# Hmgb1 – High mobility group protein B1 in Rattus norvegicus

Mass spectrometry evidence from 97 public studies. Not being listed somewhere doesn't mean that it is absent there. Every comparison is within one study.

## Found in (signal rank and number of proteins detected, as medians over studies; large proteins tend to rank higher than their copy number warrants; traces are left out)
INS-1 cells | no. 31 of 5000 (1 study)
spleen | no. 26 of 2600 (1 study)
cultured neuronal cells | no. 94 of 6300 (1 study)
PC12 cells | no. 91 of 2700 (2 studies, 46 to 140)
ependymal cells | no. 61 of 1100 (1 study)
heart primordium | no. 160 of 7200 (1 study)
R28 cells | no. 200 of 4200 (1 study)
primitive heart tube | no. 270 of 7100 (1 study)
retina | no. 74 of 520 (2 studies, 73 to 75)
INS-1E cells | no. 260 of 6300 (2 studies, 66 to 450)
colon | no. 150 of 1800 (1 study)
astrocytes | no. 160 of 2200 (2 studies, 58 to 270)
cerebellum molecular layer | no. 260 of 5100 (1 study)
cortical neurons | no. 300 of 4700 (1 study)
RCS cells | no. 260 of 3400 (1 study)
submandibular gland | no. 300 of 4700 (1 study)
lung | no. 320 of 5100 (3 studies, 43 to 780)
bone marrow mesenchymal stromal cells | no. 430 of 7300 (1 study)
thymus | no. 310 of 3800 (1 study)
cerebellar white matter | no. 360 of 4900 (1 study)
bronchoalveolar lavage fluid | no. 120 of 470 (1 study)
kidney | no. 360 of 4000 (6 studies, 140 to 700)
cardiomyocytes | no. 320 of 3000 (3 studies, 190 to 570)
neurointermediate lobe of pituitary | no. 510 of 7400 (2 studies, 420 to 600)
visual cortex | no. 260 of 1900 (1 study)
INS-1 832/13 cells | no. 350 of 3200 (1 study)
frontal cortex | no. 460 of 5800 (2 studies, 370 to 550)
Sertoli cells | no. 440 of 4400 (1 study)
ovary | no. 360 of 2400 (1 study)
brain | no. 440 of 3300 (8 studies, middle half 320 to 540)
testis | no. 430 of 3000 (4 studies, 200 to 790)
medial amygdala | no. 540 of 4500 (1 study)
heart ventricle | no. 370 of 2100 (1 study)
heart | no. 380 of 2100 (11 studies, middle half 270 to 920)
muscle | no. 330 of 1400 (1 study)
liver | no. 500 of 3300 (11 studies, middle half 350 to 610)
skeletal muscle | no. 510 of 2600 (2 studies, 340 to 670)
neocortex | no. 580 of 3300 (1 study)
spinal cord | no. 770 of 5500 (4 studies, 510 to 1500)
right ventricle | no. 330 of 1000 (1 study)
hippocampus | no. 690 of 4400 (7 studies, 320 to 940)
cardiomyocyte-neuron co-culture | no. 540 of 2500 (1 study)
NR8383 cells | no. 860 of 6000 (1 study)
C6 cells | no. 390 of 1100 (2 studies, 170 to 600)
spermatocytes | no. 830 of 4300 (1 study)
primary hepatocytes | no. 600 of 2200 (1 study)
spermatids | no. 840 of 4200 (1 study)
heart left ventricle | no. 720 of 3100 (4 studies, 420 to 1700)
prostate | no. 860 of 3900 (1 study)
trigeminal ganglion | no. 970 of 4800 (1 study)
atrial cardiomyocytes | no. 930 of 4400 (1 study)
cardiac fibroblasts | no. 800 of 2800 (1 study)
lateral septum | no. 970 of 3800 (1 study)
medial prefrontal cortex | no. 1100 of 4500 (1 study)
nucleus accumbens | no. 1300 of 5900 (2 studies, 1200 to 1400)
blood | no. 730 of 1400 (1 study)
cerebral cortex | no. 1300 of 3900 (1 study)
spinal dorsal horn | no. 1000 of 1700 (1 study)
oligodendrocyte precursor cells | no. 1700 of 3400 (1 study)

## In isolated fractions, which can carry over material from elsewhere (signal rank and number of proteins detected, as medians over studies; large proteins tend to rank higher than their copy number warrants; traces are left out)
INS-1E cells, cytoplasm | no. 38 of 6800 (1 study)
cultured neuronal cells, culture medium | no. 35 of 2900 (1 study)
C6 cells, culture medium | no. 72 of 630 (1 study)
NR8383 cells, culture medium | no. 86 of 780 (1 study)
cardiomyocytes, membranes and myofilaments | no. 130 of 1500 (1 study)
spleen, extracellular matrix extract | no. 78 of 480 (1 study)
PC12 cells, culture medium | no. 160 of 1600 (2 studies, 47 to 270)
NR8383 macrophages, culture medium | no. 93 of 540 (1 study)
outer renal cortex, depleted of abundant proteins | no. 280 of 1500 (1 study)
juxtamedullary renal cortex, depleted of abundant proteins | no. 330 of 1500 (1 study)
frontal cortex, synaptosomes | no. 730 of 6700 (1 study)
right ventricle, mitochondria | no. 570 of 2500 (1 study)
INS-1E cells, membranes | no. 1200 of 9300 (1 study)
liver, microsomes | no. 960 of 5400 (1 study)
INS-1E cells, nucleus | no. 2600 of 9300 (1 study)

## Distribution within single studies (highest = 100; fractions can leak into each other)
spleen 100, lung 70, kidney 40, heart 37, down to brain 14
lung 100, kidney 56, skeletal muscle 45, testis 38
fractions of INS-1E cells: cytoplasm 100, whole 23, membranes 2, nucleus 1

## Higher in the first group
15 days vs day of myocardial infarction, untreated [heart tissue of rats]: quantified only in MI day 15 (n=3)
Torin1 vs untreated, wild type [rat RCS chondrosarcoma cells]: 1.5x (n=4)

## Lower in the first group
ATG5 knockout vs wild type [rat PC12 cells (total cell lysate)]: 1.8x (n=3)

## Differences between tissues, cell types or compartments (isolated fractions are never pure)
C6 glioma cells vs astrocytes [Rattus norvegicus]: 1.5x higher (n=11)
cardiac fibroblasts vs cardiomyocytes [Rattus norvegicus]: 1.8x lower (n=3)
defect callus with scaffold vs contralateral bone, diabetic rats, 21 days [femoral bone tissue of rats]: 1.9x higher (n=4)
cytoplasm vs total lysate [Rattus norvegicus INS-1E cells]: 2.9x higher (n=3)
membrane fraction vs total lysate [Rattus norvegicus INS-1E cells]: 17x lower (n=3)
nucleus vs total lysate [Rattus norvegicus INS-1E cells]: 47x lower (n=3)
kidney vs liver [Rattus norvegicus]: 1.6x higher (n=3)
lung vs kidney [Rattus norvegicus]: 1.7x higher (n=4)